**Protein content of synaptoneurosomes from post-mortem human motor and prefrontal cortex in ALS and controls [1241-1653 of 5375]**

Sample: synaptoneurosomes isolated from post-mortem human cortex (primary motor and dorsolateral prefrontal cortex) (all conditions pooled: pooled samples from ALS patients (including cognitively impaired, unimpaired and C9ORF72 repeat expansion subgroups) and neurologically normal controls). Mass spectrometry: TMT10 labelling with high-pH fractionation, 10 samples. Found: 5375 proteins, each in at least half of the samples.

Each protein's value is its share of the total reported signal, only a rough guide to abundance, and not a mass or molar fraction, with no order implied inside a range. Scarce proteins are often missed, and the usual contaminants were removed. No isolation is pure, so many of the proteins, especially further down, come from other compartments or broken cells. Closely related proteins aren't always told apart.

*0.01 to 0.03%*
ABCB8; ABLIM1; ACAD8; ACADM; ACADSB; ACO1; ACOX1; ACSBG1; ACSL3; ACTR3B; ADAP1; ADCY2; ADGRL1; ADH5; AGAP3; AGPAT3; AK4; ALDH3A2; ANKRD29; ANXA3; APOL2; ARCN1; ARF4; ARFGAP1; ARFGEF1; ARFIP2.
ARHGAP23; ARHGAP32; ARHGAP39; ARHGAP5; ARHGEF12; ARL2; ARL8A; ARMC1; ARMC10; ARPC3; ARPC5L; ASMTL; ASPH; ATG2B; ATL3; ATP5IF1; ATP5MK; ATP6AP1; BCKDHA; BCR; BCS1L; BPNT1; C2CD2L; C2CD5; CA1; CACNA1E.
CADM4; CALU; CAMSAP2; CAPZA2; CAST; CBR3; CCDC127; CCDC177; CCDC91; CCNY; CD81; CHMP4B; CIAPIN1; CISD2; CLCN3; CLIC4; CLINT1; CLPB; CNNM1; COPG1; COPS2; COQ6; COTL1; CPLX1; CPNE3; CRACDL.
CRKL; CRTAC1; CRYL1; CSNK1G3; CSNK2A2; DAGLA; DARS2; DBNL; DCTN3; DDAH2; DDX39B; DIRAS1; DIRAS2; DLG3; DLGAP3; DLGAP4; DNAJA1; DNAJA3; DNAJA4; DNAJB1; DNAJB4; DNAJB6; DNAJC7; DNPEP; DOCK10; DOCK5.
DSTN; DTNA; DYNLL1; ECHDC1; EIF2S1; EIF2S3/EIF2S3B; EIF3B; EIF4H; EIF5; EIF5A/EIF5AL1; ELAVL2; ELMO1; EPN1; EPS15; ERP44; EXOC3; EXOC4; EXOC8; FAHD1; FAM120A; FAM171B; FAM177A1; FAM81A; FDPS; FGA; FKBP3.
FKBP8; FLNB; FSD1L; FXR1; GABARAPL2; GABRB2; GAD1; GAS7; GATM; GCN1; GGT7; GHITM; GJA1; GMFB; GMPS; GNB2; GPC1; GPD1; GPS1; GPX4; GRHPR; GRIA1; GRID1; GRPEL1; GSK3B; GSPT1.
GUK1; HCLS1; HCN1; HECW2; HIP1; HMGB1/HMGB1P1; HNRNPA1/HNRNPA1L2; HNRNPL; HNRNPU; HRAS; HSDL1; HTRA1; ICA1; ILF3; INPP4A; INPP5A; IPO7; IPO9; IQGAP1; IRGQ; IST1; ITGB8; IVD; JAM3; KCND3; KCNMA1.
KCNQ2; KIF3A; LANCL1; LGI3; LIN7C; LMNB2; LRRC57; LRRC59; LZTFL1; MAGI2; MAP2K4; MAP3K5; MAPRE3; MARCKSL1; MARK2; MAT2B; MIA3; MICU3; MPP1; MPRIP; MRPL37; MRPS15; MRPS27; MTX3; MYCBP2; NAA15.
NCALD; NCEH1; NDRG3; NDRG4; NDUFA11; NDUFA2; NDUFA8; NDUFB3; NDUFB7; NDUFB8; NDUFC2/NDUFC2-KCTD14; NDUFS4; NDUFS6; NECAB2; NECAP1; NEDD4L; NEO1; NGEF; NIF3L1; NLN; NQO1; NRGN; NT5DC3; NT5E; NTRK2; NUCKS1.
NUDT3; NUMBL; OLFM1; OPALIN; PAFAH1B3; PARP1; PCBP2; PCSK1N; PDE1C; PFDN2; PGRMC1; PHACTR1; PHPT1; PICALM; PICK1; PITPNM1; PLCD1; PLEKHA1; PLEKHA6; PLIN3; PLXNB1; PLXNB2; PLXNC1; PMPCA; PMPCB; PNPLA6.
PNPLA8; PNPT1; PPIF; PPP1R12A; PPP1R21; PPP6C; PREPL; PRKAG1; PRKRA; PRPS1; PRRT2; PRUNE2; PSD; PSIP1; PSMA5; PSMA6; PSMB5; PSMC4; PSMC6; PSMD6; PSMD8; PSME1; PTGDS; PTPA; PTPRS; RAB39B.
RAB3C; RAB8A; RALA; RANGAP1; RAP1GAP; RAP2A; RASAL2; RASGRF1; RBP1; RDH11; REEP2; REEP5; RELCH; RFTN1; RHOB; RHOG; RNF123; ROGDI; RPL13; RPL13A; RPL15; RPL18A; RPL30; RPL5; RPL6; RPL7.
RPL8; RPL9; RPS13; RPS16; RPS25; RPS3A; RPS7; RPS8; RPSA; RTRAF; RUVBL1; S100A13; SAR1A; SARS2; SCARB2; SCG3; SCN1A; SCN2B; SCO1; SEC24C; SEPTIN6; SERPINA3; SET/SETSIP; SFXN5; SGTA; SH3BGRL.
SH3BGRL3; SHANK1; SHMT2; SIPA1L1; SLC1A4; SLC25A20; SLC25A27; SLC27A4; SLC2A3/SLC2A14; SLC30A9; SLC32A1; SLC6A11; SNX3; SNX4; SNX5; SORL1; SORT1; SRGAP2; SRP68; SRP72; SSB; SSBP1; STAM; STAT1; STK38L; STOM.
STX7; STXBP6; SUCLG2; SUGT1; SYNPR; TBC1D10B; TBCA; TBCD; TBK1; TECR; TMEM126A; TMEM245; TMEM30A; TMEM65; TMLHE; TMX3; TNPO1; TOP2B; TPD52L2; TPP1; TPPP3; TPT1; TRAPPC10; TRIM3; TSG101; TSPAN7.
TTC1; TTYH2; TUBA1B; TXNL1; TXNRD2; UBE2O; UBXN6; UFL1; UQCR10; UQCRQ; USP24; VAC14; VCPIP1; VPS16; VPS18; VPS26B; VPS29; VPS33A; VPS33B; VPS39; VTA1; WASHC4; XPNPEP1.